**Oryza sativa Os06g0221300 (Dehydration stress-induced protein)**

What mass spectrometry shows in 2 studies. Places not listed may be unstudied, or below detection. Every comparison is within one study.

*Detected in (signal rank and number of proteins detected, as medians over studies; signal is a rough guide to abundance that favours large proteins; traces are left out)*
seed; #320 of 6000 (1 study)

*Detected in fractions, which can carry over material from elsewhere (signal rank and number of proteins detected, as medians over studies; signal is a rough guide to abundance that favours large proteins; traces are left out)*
mature grain, starch granules; #58 of 1200 (1 study)

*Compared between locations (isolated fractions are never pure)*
seed vs leaf, in Oryza sativa: 53x higher (n=3)